**DNA polymerase kappa (Polk) in Mus musculus**

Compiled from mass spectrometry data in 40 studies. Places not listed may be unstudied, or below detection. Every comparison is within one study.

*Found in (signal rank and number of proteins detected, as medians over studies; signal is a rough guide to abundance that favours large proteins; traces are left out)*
* CD8+ T cells	#2200 of 7700 (5 studies, 1200 to 4700)
* γδT17 cells	#2600 of 6100 (1 study)
* brain endothelial cells	#2400 of 4300 (2 studies, 1900 to 3000)
* activated CD4+ T cells	#2700 of 4400 (1 study)
* cortical GFP-negative cells	#2600 of 3900 (2 studies, 2200 to 3000)
* activated splenocytes	#3100 of 5000 (1 study)
* forebrain	#4000 of 7600 (1 study)
* retina	#3600 of 5900 (2 studies, 2500 to 4700)
* lymph node T cells	#3900 of 7000 (1 study)
* LLC cells	#3500 of 5500 (1 study)
* B16-F10 cells	#4200 of 7400 (1 study)
* Th17 cells	#3900 of 6000 (1 study)
* glomerulus	#4000 of 6300 (1 study)
* lung	#4100 of 6300 (1 study)
* ML-1 cells	#4400 of 7000 (1 study)
* T cells	#4500 of 7400 (1 study)
* cytotoxic T cells	#4300 of 6400 (2 studies, 4000 to 4600)
* Th2 cells	#4600 of 7100 (1 study)
* Hepa 1-6 cells	#4900 of 7800 (1 study)
* bone marrow-derived macrophages	#5300 of 7800 (1 study)
* glomeruli	#6800 of 9700 (1 study)

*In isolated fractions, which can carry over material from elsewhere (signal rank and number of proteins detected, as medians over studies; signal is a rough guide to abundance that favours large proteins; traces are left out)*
* bone marrow, membranes	#350 of 8900 (1 study)

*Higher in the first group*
* TLR9 ligand added vs none, in wild-type B cells stimulated with anti-IgM and anti-CD40 [splenic CD23+ B cells from mice, purified and stimulated in vitro]: 1.4x (n=4)
* adenine-induced chronic kidney disease vs control diet, both vehicle-treated [tibial bone marrow of adult male C57BL/6JCrl mice]: 1.6x (n=5)
* CD3/CD28 activation for 24 h vs non-stimulated, empty vector [primary CD4+ T cells from mice transduced with an empty vector]: 1.5x (n=4)
* CD3/CD28 activation for 48 h vs non-stimulated, empty vector [primary CD4+ T cells from mice transduced with an empty vector]: 1.7x (n=4)
* CD3/CD28 stimulation for 48 h vs not stimulated, Foxk1 knockout [CD8+ T cells from wild-type mice]: 2x (n=4)
* wild-type C. rodentium-attached cells (6 dpi) vs uninfected [EpCAM+ colonic epithelial cells sorted from distal colon of C57BL/6 mice]: 1.8x (n=3)
* CRM12 C. rodentium-attached cells (6 dpi) vs uninfected [EpCAM+ colonic epithelial cells sorted from distal colon of C57BL/6 mice]: 1.6x (n=3)
* C. rodentium-attached vs non-attached cells, CRM12 infection at 6 dpi [EpCAM+ colonic epithelial cells sorted from distal colon of C57BL/6 mice]: 1.9x (n=3)
* medium from Atg7 knockout adipocytes vs medium from wild type adipocytes, both on high-fat diet [medium conditioned for 24 h by gonadal white adipose tissue adipocytes from high-fat-diet-fed mice]: 3.3x (n=4)
* Ndufs4 knockout vs non-targeting control [allograft tumors of mouse melanoma cells grown in C57BL/6 mice]: 1.5x (n=4)
* cerulein-induced acute pancreatitis vs sham [pancreas of mice]: 1.9x (n=6)

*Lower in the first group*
* Compound 27 Elovl1 inhibitor (5 days) vs vehicle [cytoplasmic fraction of bone marrow cells from INR leukemic mice co-cultured with bone marrow endothelial cells]: 1.7x (n=3)
* Slc6a6 (TauT) knockout vs wild type [Lin-negative leukemia stem cells sorted from spleens of leukemic mice]: 1.6x (n=5)

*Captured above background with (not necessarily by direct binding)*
* double-stranded ISD vs single-stranded ISD DNA [nucleic acid affinity pull-downs from lysates of mouse RAW 264.7 macrophages]: 390x (n=4)